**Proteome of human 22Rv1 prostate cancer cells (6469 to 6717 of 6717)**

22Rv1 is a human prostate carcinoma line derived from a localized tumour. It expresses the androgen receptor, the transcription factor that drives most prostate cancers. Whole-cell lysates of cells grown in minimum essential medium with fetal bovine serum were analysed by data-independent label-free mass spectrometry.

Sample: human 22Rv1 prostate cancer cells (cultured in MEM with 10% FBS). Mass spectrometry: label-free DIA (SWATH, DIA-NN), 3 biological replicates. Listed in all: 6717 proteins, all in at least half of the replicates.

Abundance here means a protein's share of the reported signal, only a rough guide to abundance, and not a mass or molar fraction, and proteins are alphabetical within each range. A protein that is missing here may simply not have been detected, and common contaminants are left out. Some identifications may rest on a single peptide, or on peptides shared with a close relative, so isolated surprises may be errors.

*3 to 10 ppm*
AAMDC; ABHD4; ADCK5; AGTPBP1; AHDC1; AJUBA; ANAPC16; ANKRD49; ARHGAP18; ASB3; ASXL2; ATP8B1; AVEN.
AXL; B4GALNT2; BTBD2; BTN2A1; C11orf52; C19orf47; C1orf174; C1orf43; C2orf69; C6orf136; CCDC117; CDCA8; CDYL.
CEP55; CHIC2; CHKB; COBL; COMMD8; CORO1A; CREB3L4; CTCF; CYB5R2; CYP27A1; DIS3L; DUSP11; ENTR1.
EPHX4; EPN3; ESRRB/ESRRA; EVI5; EXTL2; F2RL1; FAM83B; FBN2; FCF1; FLCN; FLRT3; FMNL2; FRY.
GALNT4; GDE1; GULP1; HERPUD2; HMOX1; HOMER2; HPS5; HPSE; HSPBAP1; IFITM3; IFT140; IFT56; IGFBP3.
IRS1; KDM3A; KDM8; KIAA1217; KLK2; KRIT1; LDAF1; LDLRAP1; LIMD2; LMF1; LZTR1; MACROH2A2; MAP3K5.
MAP9; MAPK13; MARF1; MATN2; MECP2; MED26; MKNK1; MPV17L; MSRA; MST1; NCK2; NDE1; NDFIP2.
NFAT5; NFKBIE; NHEJ1; NKIRAS1; NR3C2; NUDT15; OSBPL5; OTUD5; PAPOLG; PCMTD2; PDSS1; PEX13; PGAP2.
PHLDA3; PIAS3; PIGN; PIP4K2A; PLCD1; POLR3H; POMT2; PPP1R11; PPP1R18; PRPF40B; PRR15L; RAB20; RAB30.
RAP1GAP; RAPGEF1; RC3H2; RELN; RGP1; RILP; RIN1; RNF185; RNFT1; RNPC3; RPUSD4; RRN3; RSAD1.
RSRC1; SAMD9L; SBF2; SENP2; SIAH2/SIAH1; SIDT2; SLC12A6; SLC19A1; SLC30A4; SLC39A1; SLC9A6; SNX18; SOWAHC.
SP1; SPAG5; SPATA33; STARD13; STN1; STXBP4; TANK; TENT2; TFDP1; TFE3; TIMM8A; TMCC3; TMEM161B.
TMEM63A; TRPC4AP; TTC39A; TTC39B; TWNK; USP40; UTP23; WRAP73; ZCCHC9; ZFAND5; ZFP62; ZFY/ZFX; ZMYND11.
ZNF654; ZNRF2.

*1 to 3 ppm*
APBA2; ATF7; AZI2; C1GALT1C1; C3; C6orf132; CCDC126; CDK11A; CENPP; CEP250; CHAF1A; CPNE2; CRYAA; DOCK4; DTD2; EHD3; FEZ2; FGGY.
GABRA1; GFPT2; GMIP; GON4L; HSD11B2; HSPA12A; HTRA1; IFNGR1; INO80E; LRIG1; MAFF; MAP3K6; MIF4GD; MT-CO3; MYO9A; MYORG; NEURL4; NRBF2.
OSBP2; PHF14; PJA2; PLEKHA2; PLEKHA8; PROSER2; PTP4A2; PYROXD2; RAI1; RIPK4; RNASEL; S100A8; SAPCD2; SELENOM; SHKBP1; SIPA1; SLC25A28; SLC27A1.
SLC29A3; SLC2A4; SLC35D1; SMIM26; SRGAP3; STAT5A; STON1; TBC1D1; TDRP; TEAD3; TGFBR1; TMUB2; TRIM2; TTC33; ZC3H8; ZHX3; ZNF384; ZNF813/ZNF525.

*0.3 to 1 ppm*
C6orf89; CD99; FKBP7; SLC36A1; TMEM51; TRIM41.